**Proteome of lymph node CD4+ T cells from ApoE-deficient mice on a Western-type diet [1-461 of 1384]**

CD4+ T cells were purified by negative magnetic selection from the lymph nodes of female apolipoprotein E-deficient mice. The mice were fed a Western-type diet for six weeks to drive atherosclerosis. These are the untreated controls, which drank plain water, from a study testing dietary homoarginine.

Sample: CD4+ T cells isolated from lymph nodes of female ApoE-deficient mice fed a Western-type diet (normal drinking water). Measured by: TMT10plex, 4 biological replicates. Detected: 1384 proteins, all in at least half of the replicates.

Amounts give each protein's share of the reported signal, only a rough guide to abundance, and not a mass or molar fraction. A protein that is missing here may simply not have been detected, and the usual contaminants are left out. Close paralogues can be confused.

gene	protein	share (ppm)
Myh9	Myosin-9	20000
Actg1	Actin, cytoplasmic 2	19000
H2bc7/Hist1h2bp/H2bc3/…	Histone H2B type 1-F/J/L	13000
Lcp1	Plastin-2	12000
H1-3	Histone H1.3	11000
Vim	Vimentin	9800
Ncl	Nucleolin	9400
Hspa8	Heat shock cognate 71 kDa protein	9000
Flna	Filamin-A	8800
Lmnb1	Lamin-B1	8700
Msn	Moesin	8200
Eno1	Alpha-enolase	7900
Cfl1	Cofilin-1	7900
Coro1a	Coronin-1A	7400
H4c1	Histone H4	7400
Pkm	Pyruvate kinase PKM	6500
Gapdh	Glyceraldehyde-3-phosphate dehydrogenase	6500
Anxa6	Annexin A6	6400
Ppia	Peptidyl-prolyl cis-trans isomerase A	6200
Hsp90aa1	Heat shock protein HSP 90-alpha	6000
Eef1a1	Elongation factor 1-alpha 1	6000
Atp5f1b	ATP synthase F(1) complex catalytic subunit beta, mitochondrial	5900
Hsp90ab1	Heat shock protein HSP 90-beta	5600
Tubb5	Tubulin beta-5 chain	5200
Eef2	Elongation factor 2	5200
Pfn1	Profilin-1	5100
Tln1	Talin-1	5000
Atp5f1a	ATP synthase F(1) complex subunit alpha, mitochondrial	4900
Hist2h2aa1/H2ac20/H2aj/…	Histone H2A type 2-A	4900
Hnrnpa2b1	Heterogeneous nuclear ribonucleoproteins A2/B1	4900
H1-5	Histone H1.5	4800
Samhd1	Deoxynucleoside triphosphate triphosphohydrolase SAMHD1	4800
Aldoa	Fructose-bisphosphate aldolase A	4800
Mdh1	Malate dehydrogenase, cytoplasmic	4700
Actn1	Alpha-actinin-1	4700
Hnrnpk	Heterogeneous nuclear ribonucleoprotein K	4500
Anp32a	Acidic leucine-rich nuclear phosphoprotein 32 family member A	4400
Psme1	Proteasome activator complex subunit 1	4300
Tuba1b/Tuba1a/Tuba1c/…	Tubulin alpha-1B chain	4200
Hnrnpm	Heterogeneous nuclear ribonucleoprotein M	4100
Rps27a/Uba52/Ubb/…	Ubiquitin-ribosomal protein eS31 fusion protein	4100
Taldo1	Transaldolase	4100
Actn4	Alpha-actinin-4	4100
Hnrnpu	Heterogeneous nuclear ribonucleoprotein U	4000
Slc25a5	ADP/ATP translocase 2	4000
Mdh2	Malate dehydrogenase, mitochondrial	3800
Pgk1	Phosphoglycerate kinase 1	3800
Hspd1	60 kDa heat shock protein, mitochondrial	3800
Pdia3	Protein disulfide-isomerase A3	3700
H3c2/H3c1	Histone H3.2	3700
Tpm3-rs7	Tropomyosin 3, related sequence 7	3600
Hnrnpa3	Heterogeneous nuclear ribonucleoprotein A3	3500
Ldha	L-lactate dehydrogenase A chain	3400
Stat1	Signal transducer and activator of transcription 1	3400
Stip1	Stress-induced-phosphoprotein 1	3400
Prdx1	Peroxiredoxin-1	3300
Hnrnpf	Heterogeneous nuclear ribonucleoprotein F	3200
Arhgdib	Rho GDP-dissociation inhibitor 2	3200
Npm1	Nucleophosmin	3200
Hnrnpd	Heterogeneous nuclear ribonucleoprotein D0	3200
Cap1	Adenylyl cyclase-associated protein 1	3000
Calr	Calreticulin	3000
Ddx5	Probable ATP-dependent RNA helicase DDX5	3000
Cotl1	Coactosin-like protein	2900
Macroh2a1	Core histone macro-H2A.1	2900
Rps2	Small ribosomal subunit protein uS5	2900
Ywhaz	14-3-3 protein zeta/delta	2800
Hnrnpl	Heterogeneous nuclear ribonucleoprotein L	2800
Nme2	Nucleoside diphosphate kinase B	2800
Ywhae	14-3-3 protein epsilon	2700
H2-D1/H2-L	H-2 class I histocompatibility antigen, D-B alpha chain	2700
Uba1	Ubiquitin-like modifier-activating enzyme 1	2700
Wdr1	WD repeat-containing protein 1	2600
Lta4h	Leukotriene A-4 hydrolase	2600
Prdx6	Peroxiredoxin-6	2600
Actr3	Actin-related protein 3	2600
Srsf1	Serine/arginine-rich splicing factor 1	2600
Gimap4	GTPase IMAP family member 4	2500
Hp1bp3	Heterochromatin protein 1-binding protein 3	2500
Akr1b1	Aldo-keto reductase family 1 member B1	2500
Vcp	Transitional endoplasmic reticulum ATPase	2500
Hnrnpa0	Heterogeneous nuclear ribonucleoprotein A0	2400
Sptan1	Spectrin alpha chain, non-erythrocytic 1	2400
Clic1	Chloride intracellular channel protein 1	2400
Anxa5	Annexin A5	2300
Capzb	F-actin-capping protein subunit beta	2300
Pcbp1	Poly(rC)-binding protein 1	2300
Gstp1/Gstp2	Glutathione S-transferase P 1	2300
Ran/Rasl2-9	GTP-binding nuclear protein Ran	2200
Ahcy	Adenosylhomocysteinase	2200
Eif4a1	Eukaryotic initiation factor 4A-I	2200
Il16	Pro-interleukin-16	2200
Hspa9	Stress-70 protein, mitochondrial	2200
Tcof1	Treacle protein	2200
Myl12b	Myosin regulatory light chain 12B	2200
Ifi47	GTP-binding protein	2200
Rpl4	Large ribosomal subunit protein uL4	2100
Rpl7	Large ribosomal subunit protein uL30	2100
Hmgb1	High mobility group protein B1	2100
Tkt	Transketolase	2100
Numa1	Nuclear mitotic apparatus protein 1	2100
Rps3	Small ribosomal subunit protein uS3	2100
Sptbn1	Spectrin beta chain, non-erythrocytic 1	2100
Set	Protein SET	2100
Lbr	Delta(14)-sterol reductase LBR	2000
Cdc42	Cell division control protein 42 homolog	2000
Sub1	Activated RNA polymerase II transcriptional coactivator p15	2000
Rps4x	Small ribosomal subunit protein eS4	2000
Hnrnpa1	Heterogeneous nuclear ribonucleoprotein A1	2000
Snu13	NHP2-like protein 1	1900
Rps3a	Small ribosomal subunit protein eS1	1900
Hmgb2	High mobility group protein B2	1900
Rpl6	Large ribosomal subunit protein eL6	1900
Rac2	Ras-related C3 botulinum toxin substrate 2	1900
Myl6	Myosin light polypeptide 6	1900
Lsp1	Lymphocyte-specific protein 1	1900
Arpc1b	Actin-related protein 2/3 complex subunit 1B	1900
H1-1	Histone H1.1	1800
Park7	Parkinson disease protein 7 homolog	1800
Actr2	Actin-related protein 2	1800
Tmsb10/Tmsb4x	Thymosin beta-10	1800
Tagln2	Transgelin-2	1800
Nop56	Nucleolar protein 56	1800
Ube2n	Ubiquitin-conjugating enzyme E2 N	1800
Cs	Citrate synthase, mitochondrial	1800
Rps19	Small ribosomal subunit protein eS19	1800
Lasp1	LIM and SH3 domain protein 1	1800
Arpc2	Actin-related protein 2/3 complex subunit 2	1800
Sod1	Superoxide dismutase [Cu-Zn]	1800
Calm3/Calm2/Calm1	Calmodulin-3	1700
Sh3kbp1	SH3 domain-containing kinase-binding protein 1	1700
Ptprc	Receptor-type tyrosine-protein phosphatase C	1700
Tufm	Elongation factor Tu, mitochondrial	1700
Pabpc1	Polyadenylate-binding protein 1	1700
Sri	Sorcin	1700
Rbbp4	Histone-binding protein RBBP4	1700
Atic	Bifunctional purine biosynthesis protein ATIC	1700
Acaa2	3-ketoacyl-CoA thiolase, mitochondrial	1700
Aco2	Aconitate hydratase, mitochondrial	1700
Rps13	Small ribosomal subunit protein uS15	1700
Cct8	T-complex protein 1 subunit theta	1600
Arhgdia	Rho GDP-dissociation inhibitor 1	1600
Cct2	T-complex protein 1 subunit beta	1600
Khsrp	Far upstream element-binding protein 2	1600
Trim28	Transcription intermediary factor 1-beta	1600
Cnn2	Calponin-2	1600
Eif5a/Eif5a2	Eukaryotic translation initiation factor 5A-1	1600
Hdgf	Hepatoma-derived growth factor	1600
Tubb4b/Tubb4a	Tubulin beta-4B chain	1600
Arhgap45	Rho GTPase-activating protein 45	1600
Rps9	Small ribosomal subunit protein uS4	1600
Psma3	Proteasome subunit alpha type-3	1600
Esyt1	Extended synaptotagmin-1	1600
Cct4	T-complex protein 1 subunit delta	1600
Rps25	Small ribosomal subunit protein eS25	1600
Hcls1	Hematopoietic lineage cell-specific protein	1500
Hnrnpab	Heterogeneous nuclear ribonucleoprotein A/B	1500
Ddx39b/Ddx39a	Spliceosome RNA helicase Ddx39b	1500
Lgals1	Galectin-1	1500
Sh3bgrl3	SH3 domain-binding glutamic acid-rich-like protein 3	1500
Cct6a	T-complex protein 1 subunit zeta	1500
Rps11	Small ribosomal subunit protein uS17	1500
Acta1/Actc1/Actg2/…	Actin, alpha skeletal muscle	1500
Pyhin1/Ifi214	Pyrin and HIN domain-containing protein 1	1500
Ezr	Ezrin	1500
Cox4i1	Cytochrome c oxidase subunit 4 isoform 1, mitochondrial	1500
Rps12	Small ribosomal subunit protein eS12	1500
Cyrib	CYFIP-related Rac1 interactor B	1500
Dhx9	ATP-dependent RNA helicase A	1400
Sp100	Nuclear autoantigen Sp-100	1400
Phb1	Prohibitin 1	1400
Sun2	SUN domain-containing protein 2	1400
H2az2/H2az1	Histone H2A.V	1400
Grap2	GRB2-related adaptor protein 2	1400
Kpnb1	Importin subunit beta-1	1400
Psme2	Proteasome activator complex subunit 2	1400
Psma7/Psma8	Proteasome subunit alpha type-7	1400
Vdac1	Non-selective voltage-gated ion channel VDAC1	1400
Vdac2	Non-selective voltage-gated ion channel VDAC2	1400
Rpl23	Large ribosomal subunit protein uL14	1400
Rpl24	Large ribosomal subunit protein eL24	1400
Hspe1	10 kDa heat shock protein, mitochondrial	1300
Srsf7	Serine/arginine-rich splicing factor 7	1300
Sfpq	Splicing factor, proline- and glutamine-rich	1300
Ass1	Argininosuccinate synthase	1300
Nsfl1c	NSFL1 cofactor p47	1300
Hspa5	Endoplasmic reticulum chaperone BiP	1300
Prdx5	Peroxiredoxin-5, mitochondrial	1300
Cct7	T-complex protein 1 subunit eta	1300
Crip1	Cysteine-rich protein 1	1300
Uqcrc1	Cytochrome b-c1 complex subunit 1, mitochondrial	1300
Prdx3	Thioredoxin-dependent peroxide reductase, mitochondrial	1300
Hnrnpul2	Heterogeneous nuclear ribonucleoprotein U-like protein 2	1300
Glud1	Glutamate dehydrogenase 1, mitochondrial	1300
Ddx21	Nucleolar RNA helicase 2	1300
Rpl7a	Large ribosomal subunit protein eL8	1300
Rpl12	Large ribosomal subunit protein uL11	1300
Rps6	Small ribosomal subunit protein eS6	1200
H1-2	Histone H1.2	1200
Rpsa	Small ribosomal subunit protein uS2	1200
Dpysl2	Dihydropyrimidinase-related protein 2	1200
Rps18	Small ribosomal subunit protein uS13	1200
Atp5po	ATP synthase peripheral stalk subunit OSCP, mitochondrial	1200
Sp110	Sp110 nuclear body protein	1200
Rack1	Small ribosomal subunit protein RACK1	1200
Arpc4	Actin-related protein 2/3 complex subunit 4	1200
Hnrnpc	Heterogeneous nuclear ribonucleoproteins C1/C2	1200
Vasp	Vasodilator-stimulated phosphoprotein	1200
Cbr1	Carbonyl reductase [NADPH] 1	1200
Fubp1	Far upstream element-binding protein 1	1200
Csk	Tyrosine-protein kinase CSK	1200
Nono	Non-POU domain-containing octamer-binding protein	1200
Cbx3	Chromobox protein homolog 3	1200
Pdcd4	Programmed cell death protein 4	1100
Tpi1	Triosephosphate isomerase	1100
H1-4	Histone H1.4	1100
Ube2i	SUMO-conjugating enzyme UBC9	1100
Stk4	Serine/threonine-protein kinase 4	1100
Rpl3	Large ribosomal subunit protein uL3	1100
Snrnp200	U5 small nuclear ribonucleoprotein 200 kDa helicase	1100
Rplp2	Large ribosomal subunit protein P2	1100
Rpl10a	Large ribosomal subunit protein uL1	1100
Cct3	T-complex protein 1 subunit gamma	1100
Iqgap1	Ras GTPase-activating-like protein IQGAP1	1100
Acat1	Acetyl-CoA acetyltransferase, mitochondrial	1100
Pdcd6ip	Programmed cell death 6-interacting protein	1100
Eef1d	Elongation factor 1-delta	1100
Rpl13	Large ribosomal subunit protein eL13	1100
Pgam1	Phosphoglycerate mutase 1	1100
Slc25a12	Electrogenic aspartate/glutamate antiporter SLC25A12, mitochondrial	1100
Top2b	DNA topoisomerase 2-beta	1100
Dock2	Dedicator of cytokinesis protein 2	1100
Tmpo	Lamina-associated polypeptide 2, isoforms beta/delta/epsilon/gamma	1100
Anxa11	Annexin A11	1100
Psma5	Proteasome subunit alpha type-5	1100
Rab11b/Rab11a	Ras-related protein Rab-11B	1100
Prdx2	Peroxiredoxin-2	1100
Rbm8a	RNA-binding protein 8A	1000
Arhgef1	Rho guanine nucleotide exchange factor 1	1000
Rpl23a	Large ribosomal subunit protein uL23	1000
Banf1	Barrier-to-autointegration factor	1000
Slc25a3	Solute carrier family 25 member 3	1000
Rps17	Small ribosomal subunit protein eS17	1000
Alyref	THO complex subunit 4	1000
Hmga1	High mobility group protein HMG-I/HMG-Y	1000
Lmnb2	Lamin-B2	1000
Fus	RNA-binding protein FUS	1000
Dek	Protein DEK	1000
Dars1	Aspartate--tRNA ligase, cytoplasmic	1000
Arf1/Arf3/Arf2	ADP-ribosylation factor 1	1000
Rplp0	Large ribosomal subunit protein uL10	1000
Atp5pf	ATP synthase peripheral stalk subunit F6, mitochondrial	1000
Rpl19	Large ribosomal subunit protein eL19	980
Rpl27a	Large ribosomal subunit protein uL15	980
Phgdh	D-3-phosphoglycerate dehydrogenase	970
Canx	Calnexin	970
Ptbp1	Polypyrimidine tract-binding protein 1	970
Bin2	Bridging integrator 2	960
Idh2	Isocitrate dehydrogenase [NADP], mitochondrial	950
St13	Hsc70-interacting protein	950
Pcbp2	Poly(rC)-binding protein 2	940
Pycard	Apoptosis-associated speck-like protein containing a CARD	940
Rpl34	Large ribosomal subunit protein eL34	930
Rps8	Small ribosomal subunit protein eS8	920
Dnajc9	DnaJ homolog subfamily C member 9	920
Etfb	Electron transfer flavoprotein subunit beta	920
Fmnl1	Formin-like protein 1	920
Prkar1a	cAMP-dependent protein kinase type I-alpha regulatory subunit	920
Mtco2	Cytochrome c oxidase subunit 2	910
Atp5pd	ATP synthase peripheral stalk subunit d, mitochondrial	910
Thy1	Thy-1 membrane glycoprotein	910
Evl	Ena/VASP-like protein	900
Rpl14	Large ribosomal subunit protein eL14	900
Hspa4	Heat shock 70 kDa protein 4	900
Rpl5	Large ribosomal subunit protein uL18	890
Txn	Thioredoxin	890
Ptpn6	Tyrosine-protein phosphatase non-receptor type 6	890
Uqcrb	Cytochrome b-c1 complex subunit 7	890
Rps5	Small ribosomal subunit protein uS7	880
Limd2	LIM domain-containing protein 2	880
Rpl11	Large ribosomal subunit protein uL5	860
Septin1	Septin-1	860
Immt	MICOS complex subunit Mic60	850
Fkbp3	Peptidyl-prolyl cis-trans isomerase FKBP3	840
P4hb	Protein disulfide-isomerase	840
Rpl15	Large ribosomal subunit protein eL15	840
Fermt3	Fermitin family homolog 3	840
Hnrnpr	Heterogeneous nuclear ribonucleoprotein R	840
Stk24	Serine/threonine-protein kinase 24	840
Capza1	F-actin-capping protein subunit alpha-1	830
Elmo1	Engulfment and cell motility protein 1	830
Plec	Plectin	830
Fnbp1	Formin-binding protein 1	830
Rpl29	Large ribosomal subunit protein eL29	830
Pgd	6-phosphogluconate dehydrogenase, decarboxylating	830
Ddx17	Probable ATP-dependent RNA helicase DDX17	830
Hk1	Hexokinase-1	830
Gnai2	Guanine nucleotide-binding protein G(i) subunit alpha-2	830
Ubtf	Nucleolar transcription factor 1	830
S100a13	Protein S100-A13	830
Sf3b3	Splicing factor 3B subunit 3	820
Scp2	Sterol carrier protein 2	820
Hadha	Trifunctional enzyme subunit alpha, mitochondrial	820
Ppib	Peptidyl-prolyl cis-trans isomerase B	820
Hint1	Adenosine 5'-monophosphoramidase HINT1	820
Impa1	Inositol monophosphatase 1	810
Supt16h	FACT complex subunit SPT16	810
Rhoa/Rhoc	Transforming protein RhoA	810
Arpc5	Actin-related protein 2/3 complex subunit 5	810
Cox5a	Cytochrome c oxidase subunit 5A, mitochondrial	810
Usp5	Ubiquitin carboxyl-terminal hydrolase 5	810
Sf3b1	Splicing factor 3B subunit 1	800
Ppp1ca	Serine/threonine-protein phosphatase PP1-alpha catalytic subunit	800
Uqcrc2	Cytochrome b-c1 complex subunit 2, mitochondrial	800
Capg	Macrophage-capping protein	790
Pebp1	Phosphatidylethanolamine-binding protein 1	790
Rab1b	Ras-related protein Rab-1B	770
Idh3a	Isocitrate dehydrogenase [NAD] subunit alpha, mitochondrial	770
Nt5c	5'(3')-deoxyribonucleotidase, cytosolic type	770
Tardbp	TAR DNA-binding protein 43	760
Atp5pb	ATP synthase peripheral stalk subunit b, mitochondrial	760
Serbp1	SERPINE1 mRNA-binding protein 1	760
Arl6ip5	PRA1 family protein 3	760
Magohb/Magoh	Protein mago nashi homolog 2	760
Rpl18	Large ribosomal subunit protein eL18	760
Dkc1	H/ACA ribonucleoprotein complex subunit DKC1	760
H2bu2/H2bc26	H2B.U histone 2	760
Tuba4a	Tubulin alpha-4A chain	750
Prps1	Ribose-phosphate pyrophosphokinase 1	750
Pcna	Proliferating cell nuclear antigen	750
Anp32b	Acidic leucine-rich nuclear phosphoprotein 32 family member B	750
Rpl17	Large ribosomal subunit protein uL22	740
Nasp	Nuclear autoantigenic sperm protein	740
Suclg2	Succinate--CoA ligase [GDP-forming] subunit beta, mitochondrial	740
Gdi2	Rab GDP dissociation inhibitor beta	730
Ywhab	14-3-3 protein beta/alpha	730
Pgm2	Phosphopentomutase	730
Coro7	Coronin-7	730
Eef1b	Elongation factor 1-beta	730
U2af2	Splicing factor U2AF 65 kDa subunit	730
Prpf8	Pre-mRNA-processing-splicing factor 8	730
Prkcsh	Glucosidase 2 subunit beta	730
Capn1	Calpain-1 catalytic subunit	720
Tcp1	T-complex protein 1 subunit alpha	720
Arhgap1	Rho GTPase-activating protein 1	720
Srrt	Serrate RNA effector molecule homolog	720
Dld	Dihydrolipoyl dehydrogenase, mitochondrial	720
Pak2	Serine/threonine-protein kinase PAK 2	720
Spr	Sepiapterin reductase	720
Ywhah	14-3-3 protein eta	710
Dlst	Dihydrolipoyllysine-residue succinyltransferase component of 2-oxoglutarate dehydrogenase complex, mitochondrial	710
Thumpd1	THUMP domain-containing protein 1	710
Apex1	DNA repair nuclease/redox regulator APEX1	710
Gmfg	Glia maturation factor gamma	700
Nup93	Nuclear pore complex protein Nup93	700
Rpl27	Large ribosomal subunit protein eL27	690
Sdha	Succinate dehydrogenase [ubiquinone] flavoprotein subunit, mitochondrial	690
Adk	Adenosine kinase	680
Nherf1	Na(+)/H(+) exchange regulatory cofactor NHE-RF1	680
Rpl13a	Large ribosomal subunit protein uL13	680
Vars1	Valine--tRNA ligase	680
Pfas	Phosphoribosylformylglycinamidine synthase	670
Hsp90b1	Endoplasmin	670
Rgs10	Regulator of G-protein signaling 10	670
Rps7	Small ribosomal subunit protein eS7	670
Eif3c	Eukaryotic translation initiation factor 3 subunit C	670
Rhog	Rho-related GTP-binding protein RhoG	660
Cpne1	Copine-1	660
Mta2	Metastasis-associated protein MTA2	660
Tap2	Antigen peptide transporter 2	660
Acin1	Apoptotic chromatin condensation inducer in the nucleus	660
Rps15a	Small ribosomal subunit protein uS8	640
Ppp2ca	Serine/threonine-protein phosphatase 2A catalytic subunit alpha isoform	640
Rps27l	Small ribosomal subunit protein eS27-like	640
Rps16	Small ribosomal subunit protein uS9	640
Tsn	Translin	640
Anp32e	Acidic leucine-rich nuclear phosphoprotein 32 family member E	630
Sars1	Serine--tRNA ligase, cytoplasmic	630
Selenoh	Selenoprotein H	630
U2af1	Splicing factor U2AF 35 kDa subunit	630
Tpm4	Tropomyosin alpha-4 chain	630
Rbmxl1	RNA binding motif protein, X-linked-like-1	630
Dbi	Acyl-CoA-binding protein	630
Ywhag	14-3-3 protein gamma	630
Slc25a4	ADP/ATP translocase 1	630
Rab7a	Ras-related protein Rab-7a	630
Eif3a	Eukaryotic translation initiation factor 3 subunit A	620
Cox5b	Cytochrome c oxidase subunit 5B, mitochondrial	620
Ptges3	Prostaglandin E synthase 3	620
Ppp2r1a	Serine/threonine-protein phosphatase 2A 65 kDa regulatory subunit A alpha isoform	620
Eif4h	Eukaryotic translation initiation factor 4H	620
Tpm3	Tropomyosin alpha-3 chain	610
Stk10	Serine/threonine-protein kinase 10	610
Pa2g4	Proliferation-associated protein 2G4	610
Rap1b/Rap1a	Ras-related protein Rap-1b	600
Naca	Nascent polypeptide-associated complex subunit alpha	600
Eif4a3	Eukaryotic initiation factor 4A-III	600
Cct5	T-complex protein 1 subunit epsilon	600
Pitpna	Phosphatidylinositol transfer protein alpha isoform	600
Nudt21	Cleavage and polyadenylation specificity factor subunit 5	600
Rbm14	RNA-binding protein 14	600
Erh	Enhancer of rudimentary homolog	600
Pdlim1	PDZ and LIM domain protein 1	600
Rcc2	Protein RCC2	600
Rpl10/Rpl10l	Large ribosomal subunit protein uL16	600
Hadhb	Trifunctional enzyme subunit beta, mitochondrial	590
Rangap1	Ran GTPase-activating protein 1	590
Me2	NAD-dependent malic enzyme, mitochondrial	590
Rps23	Small ribosomal subunit protein uS12	590
Srsf2	Serine/arginine-rich splicing factor 2	580
Adsl	Adenylosuccinate lyase	580
Xpo1	Exportin-1	580
Tapbp	Tapasin	580
Dpp3	Dipeptidyl peptidase 3	580
Psip1	PC4 and SFRS1-interacting protein	580
Mif	Macrophage migration inhibitory factor	570
Api5	Apoptosis inhibitor 5	570
Sod2	Superoxide dismutase [Mn], mitochondrial	570
Gatd3	Glutamine amidotransferase-like class 1 domain-containing protein 3, mitochondrial	570
Cox7a2	Cytochrome c oxidase subunit 7A2, mitochondrial	570
Tcea1	Transcription elongation factor A protein 1	560
Cd4	T-cell surface glycoprotein CD4	560
Psmb9	Proteasome subunit beta type-9	560
Rps20	Small ribosomal subunit protein uS10	560
Atp1a1	Sodium/potassium-transporting ATPase subunit alpha-1	560
Eef1g	Elongation factor 1-gamma	560
Sae1	SUMO-activating enzyme subunit 1	560
Ube2l3	Ubiquitin-conjugating enzyme E2 L3	560
Phb2	Prohibitin-2	560
Dazap1	DAZ-associated protein 1	560
Rpl8	Large ribosomal subunit protein uL2	550
Rps21	Small ribosomal subunit protein eS21	550
Ewsr1	RNA-binding protein EWS	550
Sbds	Ribosome maturation protein SBDS	550
Rab8a	Ras-related protein Rab-8A	540
Rps10	Small ribosomal subunit protein eS10	540
Tpr	Nucleoprotein TPR	540
Eftud2	116 kDa U5 small nuclear ribonucleoprotein component	540
Smarcc2	SWI/SNF complex subunit SMARCC2	540
Tcerg1	Transcription elongation regulator 1	540
Acadvl	Very long-chain specific acyl-CoA dehydrogenase, mitochondrial	530
Ppid	Peptidyl-prolyl cis-trans isomerase D	530
Got2	Aspartate aminotransferase, mitochondrial	530
Sumo2	Small ubiquitin-related modifier 2	530
Ssb	Lupus La protein homolog	530
H2-K1/H2-D1	H-2 class I histocompatibility antigen, K-B alpha chain	530
Trnt1	CCA tRNA nucleotidyltransferase 1, mitochondrial	530
Rpl28	Large ribosomal subunit protein eL28	530
Raly	RNA-binding protein Raly	530
Ptma	Prothymosin alpha	530
Hnrnph1	Heterogeneous nuclear ribonucleoprotein H	520
Gpi	Glucose-6-phosphate isomerase	520
H2ax	Histone H2AX	520
Ssrp1	FACT complex subunit SSRP1	520
Uqcrq	Cytochrome b-c1 complex subunit 8	500
Cyb5a	Cytochrome b5	500
Hmgn2	Non-histone chromosomal protein HMG-17	500
Nans	N-acetylneuraminate-9-phosphate synthase	500
Septin6	Septin-6	500
Rpl31	Large ribosomal subunit protein eL31	500
Rps14	Small ribosomal subunit protein uS11	490

Leukocyte cytoskeletal proteins lead the list: myosin-9, actin, L-plastin, coronin-1A, moesin and filamin-A. Histones and lamin-B1 are also high, consistent with quiescent, nucleus-rich T cells. The T-cell transcription factor TCF7 is detected further down.